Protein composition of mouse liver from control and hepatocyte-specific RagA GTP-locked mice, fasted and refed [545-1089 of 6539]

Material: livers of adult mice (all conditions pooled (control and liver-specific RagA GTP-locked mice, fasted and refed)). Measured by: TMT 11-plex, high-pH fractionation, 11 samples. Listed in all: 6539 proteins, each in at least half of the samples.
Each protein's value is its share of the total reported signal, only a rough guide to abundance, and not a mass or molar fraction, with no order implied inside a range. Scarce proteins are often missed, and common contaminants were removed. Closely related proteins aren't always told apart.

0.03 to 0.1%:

- Abcc2
- Abce1
- Abcf1
- Abhd14b
- Acaa1a
- Acad9
- Acadsb
- Acbd5
- Acot13
- Acsm3
- Acss2
- Acss3
- Actn1
- Actr2
- Acy3
- Adh4
- Afdn
- Agmat
- Ahnak
- Akr1c12
- Aldh1a7
- Aldoa
- Amacr
- Amt
- Anpep
- Anxa2
- Ap2m1
- Apmap
- Apoe
- Arhgdia
- As3mt
- Aspdh
- Asph
- Atad3a
- Atic
- Atp11c
- Atp5po
- Atp6v1a
- Baat
- Bckdhb
- Bhmt2
- Blmh
- Bpnt1
- Calu
- Capzb
- Cars1
- Ccdc47
- Cdc42bpb
- Ces1
- Ces2e
- Ces3a
- Cfh
- Chchd3
- Chd4
- Clybl
- Cobll1
- Col14a1
- Coq8a
- Cox4i1
- Cox6c
- Cpox
- Ctnnb1
- Ctnnd1
- Ctsb
- Cttn
- Cycs
- Cyp2c23
- Cyp2c70
- Cyp2f2
- Cyp2j5
- Cyp4a14
- Dcxr
- Ddost
- Dglucy
- Dhx15
- Diaph1
- Dnajc3
- Dnm1l
- Dnm2
- Dpysl2
- Dstn
- Echdc3
- Ecpas
- Eef1g
- Eftud2
- Egfr
- Eif2s2
- Eif2s3x/Eif2s3y
- Eif3c
- Eif4b
- Eif5b
- Emc1
- Entpd5
- Epb41
- Erp44
- F2
- Fabp5
- Fahd1
- FAM120A
- Farsb
- Fdps
- Fech
- Fermt2
- Fga
- Fgg
- Fggy
- G6pdx
- Galk1
- Gamt
- Gart
- Gclc
- Gda
- Gfm1
- Gk
- Gne
- Gphn
- Grhpr
- Gsn
- Gspt1/Gspt2
- Gsr
- Gss
- Gstt1
- H1-0
- Hagh
- Hao1
- Hars1
- Hcfc1
- Hdgf
- Hebp1
- Helz2
- Hibch
- Hmgb1
- Hmgcs1
- Hmgn5
- Hnrnpl
- Hnrnpul2
- Hp1bp3
- Hsd17b11
- Hsd17b12
- Hsph1
- Huwe1
- Iah1
- Iars2
- Idh3a
- Ifi47
- Ighm
- Igkc
- Iigp1
- Isoc2a
- Itgb1
- Itih2
- Itih4
- Khsrp
- Kif5b
- Kpnb1
- Kyat1
- Kynu
- Lactb
- Ldhd
- Letm1
- Lman1
- Lmnb1
- Lrba
- Lrrc59
- Mars1
- Matr3
- Mecr
- Mia2
- Mpc1
- Msra
- Mtdh
- Mup6/Mup11/Mup18/…
- Myo1c
- Naa15
- Nadk2
- Naprt
- Nars1
- Ndufa7
- Nomo1
- Nono
- Npepps
- Nsf
- Nsfl1c
- Nucb1
- Ola1
- Paics
- Pcbp1
- Pcyt2
- Pdha1
- Pdhb
- Pgd
- Pgrmc1
- Pi4ka
- Pitrm1
- Pmpca
- Pnp
- Ppid
- Prdx2
- Prodh2
- Psma1
- Psma6
- Psma7
- Psmb8
- Psmc1
- Psmc5
- Psmc6
- Psmd11
- Psmd12
- Psmd13
- Psmd6
- Ptbp1
- Qprt
- Rab18
- Rbmxl1
- Retsat
- Rigi
- Rmdn2
- Rnh1
- Rnpep
- Rpl10a
- Rpl11
- Rpl12
- Rpl17
- Rpl19
- Rpl23a
- Rpl24
- Rpl26
- Rpl27
- Rpl7
- Rpl7a
- Rpl9
- Rps11
- Rps17
- Rps5
- Rps6
- Rps9
- Rtcb
- Samhd1
- Samm50
- Scfd1
- Sds
- Sec23a
- Sec24d
- Serbp1
- Serpina1d
- Serpinb6
- Serpinc1
- Sf3b1
- Sf3b3
- Sfpq
- Sfxn1
- Sgpl1
- Slc25a11
- Smc1a
- Smc3
- Snx2
- Snx5
- Sqor
- Srp54
- Srp68
- Srpra
- Ssb
- Strap
- Sult3a1
- Tagln2
- Tecr
- Tfam
- Thrap3
- Tjp1
- Tmem30a
- Tnks1bp1
- Tns1
- Top2b
- Tst
- Ugt2b1
- Ugt2b34
- Ugt3a2
- Umps
- Upf1
- Uso1
- Usp5
- Vapb
- Vps35
- Vwa5a
- Xpo1
- Xylb
- Ywhag

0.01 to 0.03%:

- Aacs
- Aadat
- Abcb4
- Abcb7
- Acad8
- Acin1
- Acnat1
- Acot12
- Acy1
- Ahsa1
- Ahsg
- Akr1c19
- Als2
- Ank1
- Anxa4
- Anxa7
- Aox1
- Ap1g1
- Ap2a1
- Apex1
- Api5
- Arfgef2
- Arpc4
- Arpc5
- Asgr1
- Atp13a1
- Baiap2
- BC089597
- Blvrb
- Bpgm
- C1qbp
- Ca2
- Capn1
- Capn2
- Capza2
- Cast
- Ccar1
- Clic4
- Cmpk1
- Cnn3
- Cnot1
- Coasy
- Col6a1
- Cops4
- Coro1b
- Coro1c
- Cox5a
- Cpne3
- Csde1
- Cse1l
- Ctsh
- Cul1
- Cul2
- Cyb5b
- Cyfip1
- Cyp17a1
- Cyp2b9
- Cyp51a1
- Cyp8b1
- Dctn1
- Ddi2
- Ddx21
- Ddx39b
- Dhx29
- Dlst
- Dnaja1
- Dnaja3
- Dnajb11
- Dnajc11
- Dnpep
- Echdc1
- Eci2
- Eef1b
- Eefsec
- Eif4g2
- Eif5
- Erc1
- Ethe1
- Farsa
- Fdxr
- Flii
- Fth1
- G3bp2
- Galm
- Gars1
- Gck
- Gdi1
- Ggcx
- Glod4
- Gm20441
- Gm28046
- Gnb2
- Gpx1
- Grpel1
- Gstm3
- Gtf2i
- Gusb
- H1-3
- H3-3a/H3-5
- Hdhd3
- Hectd1
- Hnrnpab
- Hnrnpc
- Hnrnpf
- Hnrnph2
- Hnrnpul1
- Hsd17b2
- Hsd17b6
- Hykk
- Idi1
- Ilk
- Iqgap1
- Itga1
- Itpr2
- Itsn1
- Kng1
- Ktn1
- Lactb2
- Larp1
- Lgals9
- Lgmn
- Lman2
- Lrrfip1
- Lss
- Manf
- Mavs
- Mettl7a1
- Mlycd
- Mogs
- Mov10
- Mtap
- Mtch2
- Mtor
- Mybbp1a
- Myh14
- Myl12b
- Nfs1
- Nipsnap3b
- Npepl1
- Nsdhl
- Nudc
- Nudt12
- Nudt7
- Nup210
- Nup93
- Otub1
- Pabpc4
- Parp1
- Parp9
- Pbld2
- Pctp
- Pdlim5
- Pecr
- Pfas
- Phyh
- Picalm
- Pitpna
- Pitpnb
- Pkp2
- Plaa
- Plbd1
- Plin3
- Plpbp
- Plxnb2
- Ppa2
- Ppm1a
- Ppp5c
- Prkar2a
- Prkcsh
- Prrc2c
- Psma2
- Psma3
- Psma5
- Psmb5
- Psmd14
- Psme2
- Pter
- Ptges2
- Ptgr2
- Ptpn11
- Pura
- Pyroxd2
- Rab11b/Rab11a
- Rab14
- Rab1b
- Rab2a
- Rab7a
- Rab8a
- Rai14
- Ran
- Rbm14
- Rbp1
- Rhoa
- Rmdn3
- Rock1
- Rpl14
- Rpl32
- Rpl34
- Rpl36
- Rpl38
- Rps15a
- Rps16
- Rps24
- Rps7
- Rsu1
- Sacm1l
- Sars1
- Scly
- Sec13
- Sec23ip
- Sec24a
- Sec24c
- Sec63
- Sept7
- Septin9
- Serpinb1a
- Sf3a1
- Sf3b2
- Shpk
- Slc25a1
- Slc25a10
- Slc25a12
- Slc25a22
- Slc4a1
- Slco1b2
- Sntb1
- Snu13
- Sorbs1
- Sorbs2
- Spr
- Srp72
- Srrt
- St13
- Stab2
- Stat1
- Stat3
- Stt3a
- Taok3
- Tcof1
- Tdo2
- Top1
- Tpt1
- Trim28
- Ttc38
- Ttpa
- Tuba4a
- Tubb2a/Tubb2b
- Txn
- Txndc5
- Ufl1
- Ugt1a9
- Upb1
- Uqcrb
- Vapa
- Xpnpep1
- Xpo7
- Ywhaq
- Zc3hav1